**yydG – Putative peptide biosynthesis protein YydG in Bacillus subtilis**

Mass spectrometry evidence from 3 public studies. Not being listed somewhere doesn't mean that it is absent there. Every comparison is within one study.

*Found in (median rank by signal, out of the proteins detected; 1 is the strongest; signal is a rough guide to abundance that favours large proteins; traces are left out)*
- spores and germinating cells  rank 800 of 1500 (1 study)

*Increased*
- 20 h vs 8 h of biofilm growth, in pellicle biofilm of Bacillus subtilis NCIB 3610: 3.2× (n=3)

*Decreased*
- 75 g/L surfactin (10 min) vs untreated, in Bacillus subtilis strain 168 (KM0) cells grown in mineral salt medium: 1.6× (n=3)